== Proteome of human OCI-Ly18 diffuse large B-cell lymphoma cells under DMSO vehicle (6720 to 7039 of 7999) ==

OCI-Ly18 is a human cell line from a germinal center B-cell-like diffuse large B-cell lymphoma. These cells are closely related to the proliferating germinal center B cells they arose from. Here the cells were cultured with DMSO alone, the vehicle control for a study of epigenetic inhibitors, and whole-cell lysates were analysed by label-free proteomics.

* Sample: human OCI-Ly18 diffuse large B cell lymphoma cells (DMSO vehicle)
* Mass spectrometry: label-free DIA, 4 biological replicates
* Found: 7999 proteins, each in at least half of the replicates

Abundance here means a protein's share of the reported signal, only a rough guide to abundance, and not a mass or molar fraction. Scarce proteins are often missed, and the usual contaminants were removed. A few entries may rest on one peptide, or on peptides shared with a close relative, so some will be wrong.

rank	symbol	accession	protein	amount (ppm)	seen in
6720	AKT3	Q9Y243	RAC-gamma serine/threonine-protein kinase	1.8	4/4
6721	SNAPC5	O75971	snRNA-activating protein complex subunit 5	1.8	4/4
6722	GBA2	Q9HCG7	Non-lysosomal glucosylceramidase	1.8	4/4
6723	MGRN1	O60291	E3 ubiquitin-protein ligase MGRN1	1.8	4/4
6724	PSRC1	Q6PGN9	Proline/serine-rich coiled-coil protein 1	1.8	4/4
6725	FAM98C	Q17RN3	Protein FAM98C	1.8	4/4
6726	E2F3	O00716	Transcription factor E2F3	1.8	4/4
6727	ARL6IP6	Q8N6S5	ADP-ribosylation factor-like protein 6-interacting protein 6	1.8	4/4
6728	FAM169A	Q9Y6X4	Soluble lamin-associated protein of 75 kDa	1.8	4/4
6729	DNAJC16	Q9Y2G8	DnaJ homolog subfamily C member 16	1.8	4/4
6730	ZNF689	Q96CS4	Zinc finger protein 689	1.8	3/4
6731	KCTD9	Q7L273	BTB/POZ domain-containing protein KCTD9	1.8	4/4
6732	ZIK1	Q3SY52	Zinc finger protein interacting with ribonucleoprotein K	1.8	4/4
6733	BMPR1A	P36894	Bone morphogenetic protein receptor type-1A	1.8	4/4
6734	TNK2	Q07912	Activated CDC42 kinase 1	1.8	4/4
6735	PANK1/PANK3	Q8TE04	Pantothenate kinase 1	1.8	4/4
6736	MGAT5	Q09328	Alpha-1,6-mannosylglycoprotein 6-beta-N-acetylglucosaminyltransferase A	1.8	4/4
6737	PDSS1	Q5T2R2	All trans-polyprenyl-diphosphate synthase PDSS1	1.8	4/4
6738	ID2	Q02363	DNA-binding protein inhibitor ID-2	1.8	4/4
6739	SMUG1	Q53HV7	Single-strand selective monofunctional uracil DNA glycosylase	1.8	4/4
6740	IFT70A/IFT70B	Q86WT1	Intraflagellar transport protein 70A	1.8	4/4
6741	BNIP2	Q12982	BCL2/adenovirus E1B 19 kDa protein-interacting protein 2	1.8	4/4
6742	MAPK10/MAPK9	P53779	Mitogen-activated protein kinase 10	1.8	4/4
6743	SIRT3	Q9NTG7	NAD-dependent protein deacetylase sirtuin-3, mitochondrial	1.8	4/4
6744	POLK	Q9UBT6	DNA polymerase kappa	1.8	4/4
6745	RMND1	Q9NWS8	Required for meiotic nuclear division protein 1 homolog	1.8	4/4
6746	TSEN15	Q8WW01	tRNA-splicing endonuclease subunit Sen15	1.8	4/4
6747	GFOD1/GFOD2	Q9NXC2	Glucose-fructose oxidoreductase domain-containing protein 1	1.8	4/4
6748	TSR3	Q9UJK0	18S rRNA aminocarboxypropyltransferase	1.8	4/4
6749	ZFYVE16	Q7Z3T8	Zinc finger FYVE domain-containing protein 16	1.8	4/4
6750	SH2B2	O14492	SH2B adapter protein 2	1.7	4/4
6751	SH3GL2	Q99962	Endophilin-A1	1.7	3/4
6752	MAN2B2	Q9Y2E5	Epididymis-specific alpha-mannosidase	1.7	4/4
6753	NABP1	Q96AH0	SOSS complex subunit B2	1.7	4/4
6754	RANGRF	Q9HD47	Ran guanine nucleotide release factor	1.7	4/4
6755	ZNF724/ZNF85	A8MTY0	Zinc finger protein 724	1.7	3/4
6756	AIRIM	Q9NX04	AFG2-interacting ribosome maturation factor	1.7	4/4
6757	SPRYD3	Q8NCJ5	SPRY domain-containing protein 3	1.7	4/4
6758	ST6GALNAC4	Q9H4F1	Alpha-N-acetyl-neuraminyl-2,3-beta-galactosyl-1,3-N-acetyl-galactosaminide alpha-2,6-sialyltransferase	1.7	4/4
6759	ZBTB1	Q9Y2K1	Zinc finger and BTB domain-containing protein 1	1.7	4/4
6760	TPPP	O94811	Tubulin polymerization-promoting protein	1.7	4/4
6761	ZKSCAN4	Q969J2	Zinc finger protein with KRAB and SCAN domains 4	1.7	3/4
6762	UPP1	Q16831	Uridine phosphorylase 1	1.7	4/4
6763	MLLT10	P55197	Protein AF-10	1.7	4/4
6764	TNFRSF21	O75509	Tumor necrosis factor receptor superfamily member 21	1.7	4/4
6765	ICOSLG	O75144	ICOS ligand	1.7	4/4
6766	SIAE	Q9HAT2	Sialate O-acetylesterase	1.7	4/4
6767	MAP3K5/MAP3K15	Q99683	Mitogen-activated protein kinase kinase kinase 5	1.7	4/4
6768	CERK	Q8TCT0	Ceramide kinase	1.7	4/4
6769	RWDD3	Q9Y3V2	RWD domain-containing protein 3	1.7	4/4
6770	MTRF1L	Q9UGC7	Peptide chain release factor 1-like, mitochondrial	1.7	4/4
6771	CRYL1	Q9Y2S2	Lambda-crystallin homolog	1.7	4/4
6772	OGFOD2	Q6N063	2-oxoglutarate and iron-dependent oxygenase domain-containing protein 2	1.7	4/4
6773	DCAF5	Q96JK2	DDB1- and CUL4-associated factor 5	1.7	4/4
6774	PDE3B	Q13370	cGMP-inhibited 3',5'-cyclic phosphodiesterase 3B	1.7	4/4
6775	ATAT1	Q5SQI0	Alpha-tubulin N-acetyltransferase 1	1.7	4/4
6776	NF1	P21359	Neurofibromin	1.7	4/4
6777	BCAS4	Q8TDM0	Breast carcinoma-amplified sequence 4	1.7	4/4
6778	CTSV	O60911	Cathepsin L2	1.7	4/4
6779	LRRC1	Q9BTT6	Leucine-rich repeat-containing protein 1	1.7	4/4
6780	RPGR	Q92834	X-linked retinitis pigmentosa GTPase regulator	1.7	4/4
6781	BTG1	P62324	Protein BTG1	1.7	3/4
6782	GID4	Q8IVV7	Glucose-induced degradation protein 4 homolog	1.7	4/4
6783	ZC3H3	Q8IXZ2	Zinc finger CCCH domain-containing protein 3	1.7	4/4
6784	MBIP	Q9NS73	MAP3K12-binding inhibitory protein 1	1.7	4/4
6785	KIAA0586	Q9BVV6	Protein TALPID3	1.7	4/4
6786	ALG9	Q9H6U8	Alpha-1,2-mannosyltransferase ALG9	1.7	4/4
6787	SMIM26	A0A096LP01	Small integral membrane protein 26	1.7	4/4
6788	GNPTAB	Q3T906	N-acetylglucosamine-1-phosphotransferase subunits alpha/beta	1.7	4/4
6789	KCNA3/KCNA2/KCNA1	P22001	Potassium voltage-gated channel subfamily A member 3	1.7	4/4
6790	KCTD6	Q8NC69	BTB/POZ domain-containing protein KCTD6	1.7	4/4
6791	GAB3	Q8WWW8	GRB2-associated-binding protein 3	1.7	4/4
6792	ZFYVE27	Q5T4F4	Protrudin	1.7	4/4
6793	RC3H2	Q9HBD1	Roquin-2	1.7	3/4
6794	MYO9A	B2RTY4	Unconventional myosin-IXa	1.7	4/4
6795	FCHO2	Q0JRZ9	F-BAR domain only protein 2	1.7	4/4
6796	ZFP36L2	P47974	mRNA decay activator protein ZFP36L2	1.7	4/4
6797	SIVA1	O15304	Apoptosis regulatory protein Siva	1.7	3/4
6798	CLK4	Q9HAZ1	Dual specificity protein kinase CLK4	1.7	4/4
6799	MFSD14B	Q5SR56	Hippocampus abundant transcript-like protein 1	1.7	4/4
6800	JAK2	O60674	Tyrosine-protein kinase JAK2	1.6	4/4
6801	TAF1C	Q15572	TATA box-binding protein-associated factor RNA polymerase I subunit C	1.6	4/4
6802	KIFAP3	Q92845	Kinesin-associated protein 3	1.6	4/4
6803	HEATR5A	Q86XA9	HEAT repeat-containing protein 5A	1.6	4/4
6804	TRIO	O75962	Triple functional domain protein	1.6	4/4
6805	SESTD1	Q86VW0	SEC14 domain and spectrin repeat-containing protein 1	1.6	4/4
6806	CMPK2	Q5EBM0	UMP-CMP kinase 2, mitochondrial	1.6	4/4
6807	TTL	Q8NG68	Tubulin--tyrosine ligase	1.6	4/4
6808	BMP3	P12645	Bone morphogenetic protein 3	1.6	4/4
6809	HERPUD2	Q9BSE4	Homocysteine-responsive endoplasmic reticulum-resident ubiquitin-like domain member 2 protein	1.6	4/4
6810	CREB5	Q02930	Cyclic AMP-responsive element-binding protein 5	1.6	4/4
6811	EMC4	Q5J8M3	ER membrane protein complex subunit 4	1.6	4/4
6812	GDAP2	Q9NXN4	Ganglioside-induced differentiation-associated protein 2	1.6	4/4
6813	CCDC91	Q7Z6B0	Coiled-coil domain-containing protein 91	1.6	4/4
6814	MTMR10	Q9NXD2	Myotubularin-related protein 10	1.6	4/4
6815	FAM8A1	Q9UBU6	Protein FAM8A1	1.6	4/4
6816	KIF3B	O15066	Kinesin-like protein KIF3B	1.6	4/4
6817	DDX59	Q5T1V6	Probable ATP-dependent RNA helicase DDX59	1.6	4/4
6818	AAK1	Q2M2I8	AP2-associated protein kinase 1	1.6	4/4
6819	TERF1	P54274	Telomeric repeat-binding factor 1	1.6	4/4
6820	ABCG1	P45844	ATP-binding cassette sub-family G member 1	1.6	4/4
6821	KIF1C	O43896	Kinesin-like protein KIF1C	1.6	4/4
6822	SENP2	Q9HC62	Sentrin-specific protease 2	1.6	4/4
6823	KLHL9/KLHL13	Q9P2J3	Kelch-like protein 9	1.6	4/4
6824	CTNNA2	P26232	Catenin alpha-2	1.6	3/4
6825	MTG2	Q9H4K7	Mitochondrial ribosome-associated GTPase 2	1.6	4/4
6826	FBXO11	Q86XK2	F-box only protein 11	1.6	4/4
6827	TNFRSF13B	O14836	Tumor necrosis factor receptor superfamily member 13B	1.6	4/4
6828	SMIM13	P0DJ93	Small integral membrane protein 13	1.6	4/4
6829	CHD6	Q8TD26	Chromodomain-helicase-DNA-binding protein 6	1.6	4/4
6830	P2RX4	Q99571	P2X purinoceptor 4	1.6	4/4
6831	LHFPL2	Q6ZUX7	LHFPL tetraspan subfamily member 2 protein	1.6	4/4
6832	TBCK	Q8TEA7	TBC domain-containing protein kinase-like protein	1.6	4/4
6833	IRF2BPL	Q9H1B7	Probable E3 ubiquitin-protein ligase IRF2BPL	1.6	4/4
6834	RAB9B	Q9NP90	Ras-related protein Rab-9B	1.6	4/4
6835	SNRNP35	Q16560	U11/U12 small nuclear ribonucleoprotein 35 kDa protein	1.6	4/4
6836	TMEM186	Q96B77	Transmembrane protein 186	1.6	4/4
6837	NXPH4	O95158	Neurexophilin-4	1.6	2/4
6838	SNAPC2	Q13487	snRNA-activating protein complex subunit 2	1.6	4/4
6839	PLEK	P08567	Pleckstrin	1.6	4/4
6840	PEA15	Q15121	Astrocytic phosphoprotein PEA-15	1.6	4/4
6841	ZFP36L1	Q07352	mRNA decay activator protein ZFP36L1	1.6	4/4
6842	GLRX2	Q9NS18	Glutaredoxin-2, mitochondrial	1.6	4/4
6843	FARP2	O94887	FERM, ARHGEF and pleckstrin domain-containing protein 2	1.5	4/4
6844	DENND3	A2RUS2	DENN domain-containing protein 3	1.5	4/4
6845	BHMT/BHMT2	Q93088	Betaine--homocysteine S-methyltransferase 1	1.5	4/4
6846	TEX2	Q8IWB9	Testis-expressed protein 2	1.5	4/4
6847	SUSD6	Q92537	Sushi domain-containing protein 6	1.5	4/4
6848	SELENOI	Q9C0D9	Ethanolaminephosphotransferase 1	1.5	4/4
6849	VEZF1	Q14119	Vascular endothelial zinc finger 1	1.5	4/4
6850	DDAH2	O95865	Putative hydrolase DDAH2	1.5	4/4
6851	PPFIA3	O75145	Liprin-alpha-3	1.5	4/4
6852	FCGR2B	P31994	Low affinity immunoglobulin gamma Fc region receptor II-b	1.5	3/4
6853	TTYH2	Q9BSA4	Protein tweety homolog 2	1.5	4/4
6854	GBP4	Q96PP9	Guanylate-binding protein 4	1.5	4/4
6855	MFSD10	Q14728	Major facilitator superfamily domain-containing protein 10	1.5	4/4
6856	DXO	O77932	Decapping and exoribonuclease protein	1.5	4/4
6857	LCK	P06239	Tyrosine-protein kinase Lck	1.5	4/4
6858	TENT4A	Q5XG87	Terminal nucleotidyltransferase 4A	1.5	3/4
6859	FANCF	Q9NPI8	Fanconi anemia group F protein	1.5	3/4
6860	GATAD1	Q8WUU5	GATA zinc finger domain-containing protein 1	1.5	4/4
6861	THUMPD2	Q9BTF0	U6 snRNA (guanine-N(2))-methyltransferase THUMPD2	1.5	4/4
6862	DNAJC14	Q6Y2X3	DnaJ homolog subfamily C member 14	1.5	4/4
6863	SINHCAF	Q9NP50	SIN3-HDAC complex-associated factor	1.5	3/4
6864	GNA12	Q03113	Guanine nucleotide-binding protein subunit alpha-12	1.5	4/4
6865	ANKRD10	Q9NXR5	Ankyrin repeat domain-containing protein 10	1.5	4/4
6866	N4BP3	O15049	NEDD4-binding protein 3	1.5	4/4
6867	PFDN1	O60925	Prefoldin subunit 1	1.5	4/4
6868	NECAP1	Q8NC96	Adaptin ear-binding coat-associated protein 1	1.5	4/4
6869	TRIM72	Q6ZMU5	Tripartite motif-containing protein 72	1.5	3/4
6870	ZC4H2	Q9NQZ6	Zinc finger C4H2 domain-containing protein	1.5	4/4
6871	ZNF773	Q6PK81	Zinc finger protein 773	1.5	4/4
6872	CHCHD7	Q9BUK0	Coiled-coil-helix-coiled-coil-helix domain-containing protein 7	1.5	4/4
6873	RWDD2B	P57060	RWD domain-containing protein 2B	1.5	4/4
6874	INIP	Q9NRY2	SOSS complex subunit C	1.5	3/4
6875	MPV17	P39210	Mitochondrial inner membrane protein Mpv17	1.5	4/4
6876	GALC	P54803	Galactocerebrosidase	1.5	4/4
6877	NUS1	Q96E22	Dehydrodolichyl diphosphate synthase complex subunit NUS1	1.5	3/4
6878	COX19	Q49B96	Cytochrome c oxidase assembly protein COX19	1.5	4/4
6879	PLD4	Q96BZ4	5'-3' exonuclease PLD4	1.5	4/4
6880	TP53BP2/PPP1R13B	Q13625	Apoptosis-stimulating of p53 protein 2	1.5	4/4
6881	ZNF277	Q9NRM2	Zinc finger protein 277	1.5	4/4
6882	DDX11L8	A8MPP1	Putative ATP-dependent DNA helicase DDX11-like protein 8	1.5	4/4
6883	DFFB	O76075	DNA fragmentation factor subunit beta	1.5	4/4
6884	CAP2	P40123	Adenylyl cyclase-associated protein 2	1.5	3/4
6885	CEP120	Q8N960	Centrosomal protein of 120 kDa	1.5	4/4
6886	TENT2	Q6PIY7	Poly(A) RNA polymerase GLD2	1.5	4/4
6887	DTD2	Q96FN9	D-aminoacyl-tRNA deacylase 2	1.5	4/4
6888	STK11	Q15831	Serine/threonine-protein kinase STK11	1.5	4/4
6889	NEU1	Q99519	Sialidase-1	1.5	4/4
6890	FMNL2	Q96PY5	Formin-like protein 2	1.5	4/4
6891	HOXC4/HOXB4	P09017	Homeobox protein Hox-C4	1.5	4/4
6892	RAP2C	Q9Y3L5	Ras-related protein Rap-2c	1.5	4/4
6893	TTC13	Q8NBP0	Tetratricopeptide repeat protein 13	1.5	4/4
6894	SMURF2	Q9HAU4	E3 ubiquitin-protein ligase SMURF2	1.4	4/4
6895	WDR54	Q9H977	WD repeat-containing protein 54	1.4	4/4
6896	SNX16	P57768	Sorting nexin-16	1.4	4/4
6897	ZHX3	Q9H4I2	Zinc fingers and homeoboxes protein 3	1.4	4/4
6898	CCDC34	Q96HJ3	Coiled-coil domain-containing protein 34	1.4	3/4
6899	CABLES1	Q8TDN4	CDK5 and ABL1 enzyme substrate 1	1.4	4/4
6900	FEM1A/FEM1C	Q9BSK4	Protein fem-1 homolog A	1.4	4/4
6901	PDE5A	O76074	cGMP-specific 3',5'-cyclic phosphodiesterase	1.4	3/4
6902	FCRL1	Q96LA6	Fc receptor-like protein 1	1.4	4/4
6903	HEMK1	Q9Y5R4	MTRF1L release factor glutamine methyltransferase	1.4	4/4
6904	TOPORS	Q9NS56	E3 ubiquitin-protein ligase Topors	1.4	4/4
6905	OGDHL	Q9ULD0	2-oxoglutarate dehydrogenase-like, mitochondrial	1.4	4/4
6906	JMJD4	Q9H9V9	2-oxoglutarate and iron-dependent oxygenase JMJD4	1.4	4/4
6907	SPOP	O43791	Speckle-type POZ protein	1.4	4/4
6908	MCUB	Q9NWR8	Calcium uniporter regulatory subunit MCUb, mitochondrial	1.4	4/4
6909	PGGHG	Q32M88	Protein-glucosylgalactosylhydroxylysine glucosidase	1.4	4/4
6910	MACO1	Q8N5G2	Macoilin	1.4	4/4
6911	SLC9A1	P19634	Sodium/hydrogen exchanger 1	1.4	4/4
6912	ZNF668	Q96K58	Zinc finger protein 668	1.4	4/4
6913	SLC25A30	Q5SVS4	Kidney mitochondrial carrier protein 1	1.4	4/4
6914	DOT1L	Q8TEK3	Histone-lysine N-methyltransferase, H3 lysine-79 specific	1.4	4/4
6915	ZNG1B	Q8IUF1	Zinc-regulated GTPase metalloprotein activator 1B	1.4	3/4
6916	RIPOR1	Q6ZS17	Rho family-interacting cell polarization regulator 1	1.4	4/4
6917	NDUFAF5	Q5TEU4	Arginine-hydroxylase NDUFAF5, mitochondrial	1.4	4/4
6918	NUDT18	Q6ZVK8	8-oxo-dGDP phosphatase NUDT18	1.4	4/4
6919	WRAP73	Q9P2S5	WD repeat-containing protein WRAP73	1.4	4/4
6920	CPAP	Q9HC77	Centrosomal P4.1-associated protein	1.4	4/4
6921	GID8	Q9NWU2	Glucose-induced degradation protein 8 homolog	1.4	4/4
6922	SLC39A10	Q9ULF5	Zinc transporter ZIP10	1.4	4/4
6923	SLC35B4	Q969S0	Nucleotide sugar transporter SLC35B4	1.4	4/4
6924	PAFAH2	Q99487	Platelet-activating factor acetylhydrolase 2, cytoplasmic	1.4	4/4
6925	CERS5	Q8N5B7	Ceramide synthase 5	1.4	4/4
6926	MANEAL	Q5VSG8	Glycoprotein endo-alpha-1,2-mannosidase-like protein	1.4	4/4
6927	IFT140	Q96RY7	Intraflagellar transport protein 140 homolog	1.4	4/4
6928	AKIP1	Q9NQ31	A-kinase-interacting protein 1	1.4	4/4
6929	CEBPB	P17676	CCAAT/enhancer-binding protein beta	1.4	4/4
6930	DBF4	Q9UBU7	Protein DBF4 homolog A	1.4	4/4
6931	RAB5IF	Q9BUV8	GEL complex subunit OPTI	1.4	4/4
6932	TRO	Q12816	Trophinin	1.4	3/4
6933	ZNF580	Q9UK33	Zinc finger protein 580	1.4	4/4
6934	TEDC1	Q86SX3	Tubulin epsilon and delta complex protein 1	1.4	4/4
6935	GPC4	O75487	Glypican-4	1.4	4/4
6936	FAAP100	Q0VG06	Fanconi anemia core complex-associated protein 100	1.4	4/4
6937	CINP	Q9BW66	Cyclin-dependent kinase 2-interacting protein	1.4	4/4
6938	DMXL2	Q8TDJ6	DmX-like protein 2	1.4	4/4
6939	AP5B1	Q2VPB7	AP-5 complex subunit beta-1	1.4	4/4
6940	ASXL2	Q76L83	Putative Polycomb group protein ASXL2	1.4	4/4
6941	KLHDC2	Q9Y2U9	Kelch domain-containing protein 2	1.4	4/4
6942	TMEM143	Q96AN5	Transmembrane protein 143	1.4	3/4
6943	MRPS18C	Q9Y3D5	Small ribosomal subunit protein bS18m	1.4	4/4
6944	CYTIP	O60759	Cytohesin-interacting protein	1.4	4/4
6945	ST3GAL5	Q9UNP4	Lactosylceramide alpha-2,3-sialyltransferase	1.3	4/4
6946	PCNX3	Q9H6A9	Pecanex-like protein 3	1.3	4/4
6947	SCAPER	Q9BY12	S phase cyclin A-associated protein in the endoplasmic reticulum	1.3	4/4
6948	SH2D3C	Q8N5H7	SH2 domain-containing protein 3C	1.3	4/4
6949	RAD54L	Q92698	DNA repair and recombination protein RAD54-like	1.3	4/4
6950	NMT2	O60551	Glycylpeptide N-tetradecanoyltransferase 2	1.3	4/4
6951	TRIM36	Q9NQ86	E3 ubiquitin-protein ligase TRIM36	1.3	4/4
6952	NUFIP1	Q9UHK0	FMR1-interacting protein NUFIP1	1.3	4/4
6953	JRKL	Q9Y4A0	Jerky protein homolog-like	1.3	4/4
6954	MEX3B	Q6ZN04	RNA-binding protein MEX3B	1.3	4/4
6955	TRIM13	O60858	E3 ubiquitin-protein ligase TRIM13	1.3	4/4
6956	CCDC71	Q8IV32	Coiled-coil domain-containing protein 71	1.3	4/4
6957	STIL	Q15468	SCL-interrupting locus protein	1.3	4/4
6958	DPH6	Q7L8W6	Diphthine--ammonia ligase	1.3	4/4
6959	CROT	Q9UKG9	Peroxisomal carnitine O-octanoyltransferase	1.3	4/4
6960	CASP6	P55212	Caspase-6	1.3	4/4
6961	SPHK2	Q9NRA0	Sphingosine kinase 2	1.3	4/4
6962	METTL25	Q8N6Q8	Probable methyltransferase-like protein 25	1.3	4/4
6963	CRY2	Q49AN0	Cryptochrome-2	1.3	4/4
6964	STK25	O00506	Serine/threonine-protein kinase 25	1.3	4/4
6965	RCHY1	Q96PM5	RING finger and CHY zinc finger domain-containing protein 1	1.3	3/4
6966	LPCAT2	Q7L5N7	Lysophosphatidylcholine acyltransferase 2	1.3	4/4
6967	MAGEH1	Q9H213	Melanoma-associated antigen H1	1.3	4/4
6968	JADE2	Q9NQC1	E3 ubiquitin-protein ligase Jade-2	1.3	4/4
6969	AGAP3	Q96P47	Arf-GAP with GTPase, ANK repeat and PH domain-containing protein 3	1.3	3/4
6970	CHN2	P52757	Beta-chimaerin	1.3	3/4
6971	C5orf22	Q49AR2	UPF0489 protein C5orf22	1.3	4/4
6972	SNX20	Q7Z614	Sorting nexin-20	1.3	4/4
6973	GABARAPL1	Q9H0R8	Gamma-aminobutyric acid receptor-associated protein-like 1	1.3	3/4
6974	RAB3D	O95716	Ras-related protein Rab-3D	1.3	4/4
6975	METAP1D	Q6UB28	Methionine aminopeptidase 1D, mitochondrial	1.3	4/4
6976	OSBPL6	Q9BZF3	Oxysterol-binding protein-related protein 6	1.3	4/4
6977	KBTBD7	Q8WVZ9	Kelch repeat and BTB domain-containing protein 7	1.3	4/4
6978	ATXN7	O15265	Ataxin-7	1.3	4/4
6979	ZCCHC4	Q9H5U6	rRNA N(6)-adenosine-methyltransferase ZCCHC4	1.3	4/4
6980	PRKD3	O94806	Serine/threonine-protein kinase D3	1.3	4/4
6981	NCKAP5L	Q9HCH0	Nck-associated protein 5-like	1.3	4/4
6982	ANKRD16	Q6P6B7	Ankyrin repeat domain-containing protein 16	1.3	4/4
6983	FGD2	Q7Z6J4	FYVE, RhoGEF and PH domain-containing protein 2	1.3	4/4
6984	TXN2	Q99757	Thioredoxin, mitochondrial	1.3	4/4
6985	IRS1	P35568	Insulin receptor substrate 1	1.3	4/4
6986	NUDT22	Q9BRQ3	Uridine diphosphate glucose pyrophosphatase NUDT22	1.3	4/4
6987	MAPKAPK5	Q8IW41	MAP kinase-activated protein kinase 5	1.3	4/4
6988	CDK16	Q00536	Cyclin-dependent kinase 16	1.3	3/4
6989	USP33	Q8TEY7	Ubiquitin carboxyl-terminal hydrolase 33	1.3	4/4
6990	HEMK2	Q9Y5N5	Methyltransferase HEMK2	1.2	4/4
6991	AHR	P35869	Aryl hydrocarbon receptor	1.2	2/4
6992	PPP2R3B/PPP2R3A	Q9Y5P8	Serine/threonine-protein phosphatase 2A regulatory subunit B'' subunit beta	1.2	4/4
6993	RHOH	Q15669	Rho-related GTP-binding protein RhoH	1.2	4/4
6994	NEK8	Q86SG6	Serine/threonine-protein kinase Nek8	1.2	4/4
6995	KMT5C	Q86Y97	Histone-lysine N-methyltransferase KMT5C	1.2	4/4
6996	SH3PXD2A	Q5TCZ1	SH3 and PX domain-containing protein 2A	1.2	4/4
6997	SLC38A7	Q9NVC3	Sodium-coupled neutral amino acid transporter 7	1.2	4/4
6998	ARSB	P15848	Arylsulfatase B	1.2	4/4
6999	SPAG1	Q07617	Sperm-associated antigen 1	1.2	4/4
7000	RNF135	Q8IUD6	E3 ubiquitin-protein ligase RNF135	1.2	4/4
7001	TTC31	Q49AM3	Tetratricopeptide repeat protein 31	1.2	4/4
7002	CEP20	Q96NB1	Centrosomal protein 20	1.2	4/4
7003	CCDC106	Q9BWC9	Coiled-coil domain-containing protein 106	1.2	4/4
7004	ACOT4	Q8N9L9	Peroxisomal succinyl-coenzyme A thioesterase	1.2	4/4
7005	WBP1L	Q9NX94	WW domain binding protein 1-like	1.2	4/4
7006	FAM193B	Q96PV7	Protein FAM193B	1.2	4/4
7007	PEDS1	A5PLL7	Plasmanylethanolamine desaturase 1	1.2	4/4
7008	C1orf43	Q9BWL3	Protein C1orf43	1.2	3/4
7009	TNFRSF17	Q02223	Tumor necrosis factor receptor superfamily member 17	1.2	4/4
7010	SPI1	P17947	Transcription factor PU.1	1.2	4/4
7011	MEST	Q5EB52	Mesoderm-specific transcript homolog protein	1.2	4/4
7012	TCP11L1	Q9NUJ3	T-complex protein 11-like protein 1	1.2	4/4
7013	EP400P1	Q6ZTU2	Putative EP400-like protein	1.2	4/4
7014	APBB2	Q92870	Amyloid beta precursor protein binding family B member 2	1.2	4/4
7015	RTN2	O75298	Reticulon-2	1.2	2/4
7016	ITGB3	P05106	Integrin beta-3	1.2	4/4
7017	KLHL42	Q9P2K6	Kelch-like protein 42	1.2	4/4
7018	ARHGAP26	Q9UNA1	Rho GTPase-activating protein 26	1.2	4/4
7019	TBC1D2B	Q9UPU7	TBC1 domain family member 2B	1.2	4/4
7020	PPP1R3E	Q9H7J1	Protein phosphatase 1 regulatory subunit 3E	1.2	4/4
7021	PNKD	Q8N490	Probable thioesterase PNKD	1.2	4/4
7022	ZFAND5	O76080	AN1-type zinc finger protein 5	1.2	4/4
7023	ZER1	Q7Z7L7	Protein zer-1 homolog	1.2	4/4
7024	ATE1	O95260	Arginyl-tRNA--protein transferase 1	1.2	4/4
7025	WWP1	Q9H0M0	NEDD4-like E3 ubiquitin-protein ligase WWP1	1.2	3/4
7026	PTS	Q03393	6-pyruvoyl tetrahydrobiopterin synthase	1.2	4/4
7027	EPS8	Q12929	Epidermal growth factor receptor kinase substrate 8	1.2	4/4
7028	NFATC3	Q12968	Nuclear factor of activated T-cells, cytoplasmic 3	1.2	4/4
7029	AP3M2	P53677	AP-3 complex subunit mu-2	1.2	4/4
7030	GCH1	P30793	GTP cyclohydrolase 1	1.2	4/4
7031	GOLGA1	Q92805	Golgin subfamily A member 1	1.2	4/4
7032	SPNS1	Q9H2V7	Protein spinster homolog 1	1.2	4/4
7033	LACC1	Q8IV20	Purine nucleoside phosphorylase LACC1	1.2	3/4
7034	B4GALT7	Q9UBV7	Beta-1,4-galactosyltransferase 7	1.2	4/4
7035	PNPLA8	Q9NP80	Calcium-independent phospholipase A2-gamma	1.2	4/4
7036	BBS2	Q9BXC9	BBSome complex member BBS2	1.2	4/4
7037	JRK	O75564	Jerky protein homolog	1.2	4/4
7038	SSH3	Q8TE77	Protein phosphatase Slingshot homolog 3	1.2	3/4
7039	LRRC45	Q96CN5	Leucine-rich repeat-containing protein 45	1.2	4/4